## Ceruloplasmin (Cp) in Rattus norvegicus [P13635]

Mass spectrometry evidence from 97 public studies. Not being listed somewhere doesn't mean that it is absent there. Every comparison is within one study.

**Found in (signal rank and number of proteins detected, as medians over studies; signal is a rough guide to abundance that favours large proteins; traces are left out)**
  cerebrospinal fluid — rank 7 of 990 (1 study)
  bronchoalveolar lavage fluid — rank 28 of 470 (1 study)
  blood plasma — rank 26 of 230 (3 studies, 18 to 42)
  cochlea — rank 80 of 2000 (1 study)
  skin — rank 65 of 780 (1 study)
  blood serum — rank 74 of 660 (2 studies, 50 to 97)
  right atrium — rank 230 of 5700 (1 study)
  biotube graft — rank 120 of 1600 (1 study)
  left atrium — rank 230 of 5600 (1 study)
  neurointermediate lobe of pituitary — rank 300 of 7400 (2 studies, 240 to 360)
  lung — rank 300 of 5100 (3 studies, 270 to 320)
  Sertoli cells — rank 310 of 4400 (1 study)
  left ventricle — rank 380 of 5400 (1 study)
  heart left ventricle — rank 320 of 3300 (5 studies, 240 to 1500)
  astrocytes — rank 160 of 780 (1 study)
  trigeminal ganglion — rank 420 of 4800 (1 study)
  heart primordium — rank 550 of 7200 (1 study)
  right ventricle — rank 450 of 3200 (2 studies, 400 to 500)
  spleen — rank 440 of 2600 (1 study)
  submandibular gland — rank 610 of 4700 (1 study)
  cardiomyocyte-neuron co-culture — rank 450 of 2500 (1 study)
  periodontal ligament — rank 130 of 190 (1 study)
  urine — rank 400 of 1900 (1 study)
  retina — rank 270 of 690 (1 study)
  heart — rank 470 of 2100 (12 studies, middle half 390 to 540)
  liver — rank 590 of 3300 (12 studies, middle half 440 to 860)
  heart ventricle — rank 490 of 2100 (1 study)
  prostate — rank 660 of 3900 (1 study)
  kidney — rank 690 of 4000 (6 studies, 630 to 1500)
  testis — rank 620 of 3000 (4 studies, 500 to 1100)
  liver microtissues — rank 340 of 880 (1 study)
  blood — rank 450 of 1400 (1 study)
  lateral septum — rank 750 of 3800 (1 study)
  muscle — rank 470 of 1400 (1 study)
  colon — rank 540 of 1800 (1 study)
  tibialis anterior muscle — rank 320 of 640 (1 study)
  glomerulus — rank 1000 of 6200 (1 study)
  primitive heart tube — rank 1200 of 7100 (1 study)
  skeletal muscle — rank 770 of 2600 (2 studies, 770 to 780)
  visual cortex — rank 670 of 1900 (1 study)
  frontal cortex — rank 1300 of 6700 (1 study)
  plantaris muscle — rank 540 of 1100 (1 study)
  R28 cells — rank 1200 of 4200 (1 study)
  ovary — rank 950 of 2400 (1 study)
  spinal cord — rank 1500 of 5500 (4 studies, 620 to 2900)
  thymus — rank 1300 of 3800 (1 study)
  nucleus accumbens — rank 2000 of 5900 (2 studies, 1600 to 2300)
  brain — rank 1500 of 3400 (6 studies, 1000 to 2200)
  PC12 cells — rank 1600 of 3900 (1 study)
  hippocampus — rank 2100 of 5600 (5 studies, 1500 to 2600)
  spermatids — rank 1800 of 4200 (1 study)
  kidney tubules — rank 2200 of 5900 (1 study)
  medial prefrontal cortex — rank 2000 of 4500 (1 study)
  atrial cardiomyocytes — rank 2100 of 4400 (1 study)
  cerebral cortex — rank 2000 of 3900 (1 study)
  bone marrow mesenchymal stromal cells — rank 2700 of 7300 (1 study)
  cultured neuronal cells — rank 2600 of 6300 (1 study)
  spermatocytes — rank 2200 of 4300 (1 study)
  cardiac fibroblasts — rank 1900 of 2800 (1 study)
  cardiomyocytes — rank 3000 of 5500 (1 study)
  medial amygdala — rank 2700 of 4500 (1 study)

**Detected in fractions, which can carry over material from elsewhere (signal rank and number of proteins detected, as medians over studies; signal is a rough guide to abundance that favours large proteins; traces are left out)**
  urine, extracellular vesicles — rank 19 of 410 (1 study)
  spleen, extracellular matrix extract — rank 29 of 480 (1 study)
  cortical neurons, cell surface — rank 71 of 830 (1 study)
  cultured neuronal cells, culture medium — rank 160 of 2900 (1 study)
  PC12 cells, culture medium — rank 150 of 1900 (1 study)
  blood plasma, depleted of abundant proteins — rank 55 of 270 (3 studies, 15 to 61)
  liver, microsomes — rank 370 of 5400 (1 study)
  cardiomyocytes, membranes and myofilaments — rank 220 of 1500 (1 study)
  primary hepatocytes, culture medium — rank 200 of 720 (1 study)
  right ventricle, mitochondria — rank 380 of 2500 (1 study)
  outer renal cortex, depleted of abundant proteins — rank 380 of 1500 (1 study)
  juxtamedullary renal cortex, depleted of abundant proteins — rank 390 of 1500 (1 study)
  frontal cortex, synaptosomes — rank 1700 of 6700 (1 study)

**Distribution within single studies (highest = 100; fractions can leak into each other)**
  lung 100, heart 85, spleen 62, testis 57, down to brain 5
  lung 100, kidney 48, skeletal muscle 33, testis 21
  tumor cell spheroids 100, microvascular fragment spheroids 91, angiotumoroids 33

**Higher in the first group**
  Walker 256 tumour-bearing vs healthy control, both sedentary — blood serum of adult rats — 4.5-fold (n=5)
  trained Walker 256 tumour-bearing vs healthy sedentary control — blood serum of adult rats — 5.7-fold (n=5)
  MCAO with 7 days reperfusion vs sham — right cerebral cortex of adult rats — 1.7-fold (n=4)
  MCAO with 14 days reperfusion vs sham — right cerebral cortex of adult rats — 2.3-fold (n=4)
  myocardial infarction vs sham operation, 15 days after operation — heart tissue of rats — 2-fold (n=3)
  4 h after 13.5 min ischemia-reperfusion vs early time point, without preconditioning — left ventricular myocardium of adult male Sprague-Dawley rats — 2.3-fold (n=8)
  NHE6 knockout vs wild type — hippocampus of young (1.5-month-old) male rats — 1.5-fold (n=7)
  NHE6 knockout vs wild type — hippocampus of 8.5-month-old male rats — 2.6-fold (n=7)
  pregnancy (day 18 of gestation) vs non-pregnant — liver of adult female Wistar rats — 1.6-fold (n=7)
  3 h after oleic acid vs before treatment — lung tissue of rats — 2.9-fold (n=3)
  6 h after oleic acid vs before treatment — lung tissue of rats — 2.6-fold (n=3)
  24 h after oleic acid vs before treatment — lung tissue of rats — 1.6-fold (n=3)
  Tbx18 transduction vs GFP transduction — neonatal rat ventricular myocytes in culture — 1.4-fold (n=5)
  VAMP7 knockout vs wild type — secreted proteins in the culture medium of rat PC12 cells — 4.2-fold (n=3)
  cryoapplication spinal cord injury site vs intact (15 h) — spinal cord of adult Sprague-Dawley rats — 4.6-fold (n=2)

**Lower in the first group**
  angiotumoroid (tumor cells plus microvascular fragments) vs tumor cell spheroid — angiotumoroids of primary rat breast tumor cells co-cultured with adipose-derived microvascular fragments in low-attachment culture vs spheroids of primary rat breast tumor cells grown in low-attachment culture — 2.9-fold (n=4)
  angiotumoroid (tumor cells plus microvascular fragments) vs microvascular fragment spheroid — angiotumoroids of primary rat breast tumor cells co-cultured with adipose-derived microvascular fragments in low-attachment culture vs spheroids of rat adipose-derived microvascular fragments grown in low-attachment culture — 2.5-fold (n=4)

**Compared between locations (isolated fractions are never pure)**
  brain vs liver — Rattus norvegicus — 1.8-fold lower (n=3)
  C6 glioma cells vs astrocytes — Rattus norvegicus — 2-fold lower (n=11)
  cardiac fibroblasts vs cardiomyocytes — Rattus norvegicus — 2.7-fold higher (n=3)
  tubules vs glomeruli, after ex vivo perifusion — Rattus norvegicus — 4.1-fold lower (n=3)
  left atrium vs left ventricle — heart tissue of rats — 1.5-fold higher (n=3)
  liver vs brain — Rattus norvegicus — 5.6-fold higher (n=8, technical repeats)
  lung vs kidney — Rattus norvegicus — 1.9-fold higher (n=4)
  skeletal muscle vs liver, both fresh frozen — Rattus norvegicus — 1.9-fold lower (n=4)
  skeletal muscle vs heart — Rattus norvegicus — 2.5-fold lower (n=8, technical repeats)
  testis vs liver, both fresh frozen — Rattus norvegicus — 1.6-fold lower (n=4)
  testis vs kidney — Rattus norvegicus — 2.2-fold lower (n=4)